Mus musculus Unkl Putative E3 ubiquitin-protein ligase UNKL

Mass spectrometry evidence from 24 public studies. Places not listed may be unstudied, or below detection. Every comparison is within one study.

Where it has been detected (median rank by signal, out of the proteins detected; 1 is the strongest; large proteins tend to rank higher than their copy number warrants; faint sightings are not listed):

- blood basophils — rank 780 of 3700 (1 study)
- J774A.1 cells (Mus musculus with Mycobacterium smegmatis) — rank 260 of 390 (1 study)
- testis — rank 4100 of 8600 (1 study)
- MH22a cells — rank 3600 of 6300 (1 study)
- lung — rank 4000 of 7400 (2 studies, 3200 to 4700)
- striatum — rank 4400 of 8300 (2 studies, 4300 to 4500)
- cortical neurons — rank 4800 of 8600 (1 study)
- ML-1 cells — rank 4800 of 7100 (1 study)
- brain — rank 5700 of 9900 (1 study)
- Th2 cells — rank 5000 of 7200 (1 study)
- B cells — rank 5200 of 7500 (1 study)
- kidney glomerulus — rank 5800 of 8800 (1 study)
- primary neurons — rank 6400 of 9200 (1 study)

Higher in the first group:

- CD3/CD28 activation for 24 h vs non-stimulated, empty vector, in primary CD4+ T cells from mice transduced with an empty vector: 1.8× (n=4)
- CD3/CD28 activation for 48 h vs non-stimulated, empty vector, in primary CD4+ T cells from mice transduced with an empty vector: 2.1× (n=4)
- Ndufs4 knockout vs non-targeting control, in allograft tumors of mouse melanoma cells grown in C57BL/6 mice: 1.4× (n=4)
- tirapazamine-resistant subline (kept in 5 µM tirapazamine) vs parental line, in mouse MH22a hepatoma cells: 1.5× (n=3)

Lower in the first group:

- anti-CD40 + IL-4 (40 h) vs naive, in B cells purified from lymph nodes of adult C57BL/6 mice: 2.4× (n=3)
- anti-IgM + anti-CD40 (40 h) vs naive, in B cells purified from lymph nodes of adult C57BL/6 mice: quantified only in naive (n=3)
- anti-IgM + IL-4 (40 h) vs naive, in B cells purified from lymph nodes of adult C57BL/6 mice: 2.5× (n=3)
- CD3/CD28 stimulation for 48 h vs not stimulated, Foxk1 knockout, in CD8+ T cells from wild-type mice: 1.7× (n=4)
- 32 °C vs 37 °C, both in 350 mOsm/l medium, in quiescent primary lung fibroblasts from mice, grown to confluence in culture: 1.4× (n=2)
- 24 h 2D culture of primary hepatocytes vs whole liver, in primary hepatocytes isolated from liver of adult male C57BL/6NTac mice and 2D-cultured vs liver of adult male C57BL/6NTac mice: 2.4× (n=8)

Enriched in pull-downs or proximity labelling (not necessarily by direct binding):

- UV cross-linked vs non-cross-linked, R6/2 model, in RNA-bound peptides from brain cells of 12-week-old wild-type and R6/2 Huntington's disease model mice: quantified only in HD UV (n=5)
- PSD95 intrabody-TurboID vs control TurboID, wild-type mice, 6 months, in biotinylated proteins captured from hippocampal CA1 pyramidal neurons of mice: quantified only in WT 6m PSD95 (n=4)
- Homer1 intrabody-TurboID vs control TurboID, in biotinylated proteins captured from hippocampal CA1 pyramidal neurons of mice: 4.6× (n=4)
- NET RNA probe pull-down vs FLUC RNA probe pull-down, in lysates of differentiated mouse Neuro-2a cells: quantified only in N2A NET (n=4)

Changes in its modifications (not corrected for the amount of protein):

- S15 phosphorylation (Q5FWH2): JAK2 V617F vs wild-type JAK2, both untreated, in mouse Ba/F3 pro-B cells expressing JAK2: quantified only in V617F untreated (n=4)
- S15 phosphorylation (Q5FWH2): EPO vs untreated, wild-type JAK2, in mouse Ba/F3 pro-B cells expressing JAK2: quantified only in WT EPO (n=4)
- S15 phosphorylation (Q5FWH2): ruxolitinib and EPO vs EPO alone, wild-type JAK2, in mouse Ba/F3 pro-B cells expressing JAK2: 1.8× lower (n=4)
- S15 phosphorylation (Q5FWH2): 32 °C vs 37 °C, both in 350 mOsm/l medium, in quiescent primary lung fibroblasts from mice, grown to confluence in culture: 1.6× lower (n=2)